Homo sapiens METTL25 Probable methyltransferase-like protein 25

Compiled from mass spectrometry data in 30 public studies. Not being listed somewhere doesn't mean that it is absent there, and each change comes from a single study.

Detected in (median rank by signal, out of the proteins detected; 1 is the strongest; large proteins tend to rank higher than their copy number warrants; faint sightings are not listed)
- germinal vesicle oocytes  #3300 of 6000 (1 study)
- 2-cell embryo  #3400 of 6100 (1 study)
- renal proximal tubular epithelial cells (Homo sapiens with BK polyomavirus)  #3700 of 6400 (1 study)
- PANC-1 cells  #4400 of 8600 (1 study)
- renal proximal tubular epithelial cells  #3800 of 6400 (1 study)
- induced pluripotent stem cells  #4700 of 8800 (2 studies, 4200 to 5200)
- embryoid bodies  #5100 of 9500 (1 study)
- THP-1 macrophages (Homo sapiens with Vaccinia virus)  #4500 of 7200 (1 study)
- THP-1 macrophages  #4500 of 7100 (1 study)
- embryonic stem cells  #5200 of 9000 (1 study)
- foreskin fibroblasts  #5200 of 9000 (1 study)
- Jurkat cells  #4900 of 7700 (1 study)
- NCI-H1568 cells  #4800 of 7200 (1 study)
- LS180 cells  #6100 of 11000 (1 study)
- IMR-90 cells  #5400 of 8500 (1 study)
- HEK293T cells  #5400 of 7800 (5 studies, 3700 to 6900)
- LNCaP cells  #5800 of 8800 (1 study)
- NCI-H660 cells  #6200 of 9500 (1 study)
- HEK293 cells  #6200 of 9200 (3 studies, 6000 to 6600)

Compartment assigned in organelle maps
- cytosol, including cytoskeleton  HCC827 cells
- cytosol  HEK293 cells

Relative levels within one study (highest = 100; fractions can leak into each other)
- LCC2 cells 100, MCF7 cells 65, SK-BR-3 cells 57, HCC70 cells 56, down to HCC1569 cells 39

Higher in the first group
- EBV infection (2 days) vs uninfected — primary B cells isolated from human peripheral blood and cultured — 1.3× (n=3)
- replicative senescence vs proliferative, both treated with 8 uM Bortezomib for 4 h — human IMR90 lung fibroblasts — 1.6× (n=4)

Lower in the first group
- polychromatophilic stage vs late basophilic stage — FACS-sorted erythroid cells from in vitro differentiation of human CD34+ hematopoietic stem and progenitor cells — quantified only in LBaso (n=4)
- day 4 vs day 0 of neuronal differentiation — H9 human embryonic stem cells differentiating into induced neurons by NGN2 induction — 1.8× (n=2)
- day 6 vs day 0 of neuronal differentiation — H9 human embryonic stem cells differentiating into induced neurons by NGN2 induction — 2.3× (n=2)
- day 8 vs day 0 of neuronal differentiation — H9 human embryonic stem cells differentiating into induced neurons by NGN2 induction — 2.9× (n=2)
- day 10 vs day 0 of neuronal differentiation — H9 human embryonic stem cells differentiating into induced neurons by NGN2 induction — 3.6× (n=2)
- day 12 vs day 0 of neuronal differentiation — H9 human embryonic stem cells differentiating into induced neurons by NGN2 induction — 4× (n=2)
- day 7 of neuronal induction vs undifferentiated iPSCs — human iPSC-derived cells carrying doxycycline-inducible NGN2, cultured feeder-free — quantified only in iPSC (n=3)
- day 14 of neuronal induction vs undifferentiated iPSCs — human iPSC-derived cells carrying doxycycline-inducible NGN2, cultured feeder-free — quantified only in iPSC (n=3)
- day 17 of differentiation vs day 0 — human induced pluripotent stem cells differentiated into keratinocytes in culture — 2.1× (n=5)
- day 7 of neuronal differentiation vs undifferentiated iPSCs — human KOLF2.1J iPSCs differentiated into neurons in culture — quantified only in day 0 (n=5)
- day 10 of neuronal differentiation vs undifferentiated iPSCs — human KOLF2.1J iPSCs differentiated into neurons in culture — quantified only in day 0 (n=5)
- day 14 of neuronal differentiation vs undifferentiated iPSCs — human KOLF2.1J iPSCs differentiated into neurons in culture — quantified only in day 0 (n=5)
- day 21 of neuronal differentiation vs undifferentiated iPSCs — human KOLF2.1J iPSCs differentiated into neurons in culture — quantified only in day 0 (n=5)
- day 28 of neuronal differentiation vs undifferentiated iPSCs — human KOLF2.1J iPSCs differentiated into neurons in culture — quantified only in day 0 (n=5)
- day 5 vs day 0 of doxycycline-induced NGN3 differentiation — human NGN3-inducible iPSC-derived neurons (NGN3m line) differentiated in culture — quantified only in Day 0 (n=3)

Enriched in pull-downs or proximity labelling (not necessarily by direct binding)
- APEX2-ULK1 vs APEX2 alone, both with FIP200 siRNA — APEX2 proximity-labelling streptavidin pull-downs from human HEK293 Flp-In T-REx cells — 2.3× (n=3)
- APEX2-ULK1 wild type vs APEX2 alone, both tethered to mitochondria — APEX2 proximity-labelling streptavidin pull-downs from human U2OS Flp-In T-REx cells expressing mitochondria-anchored FRB-FIS1 — quantified only in ULK1 wild-type (n=3)

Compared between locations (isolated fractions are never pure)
- nucleus vs cytosol, resting cells — Homo sapiens CD4+ T cells — 2.4× lower (n=3)
- membrane/organelle fraction vs cytosol, resting cells — Homo sapiens CD4+ T cells — 2.5× lower (n=3)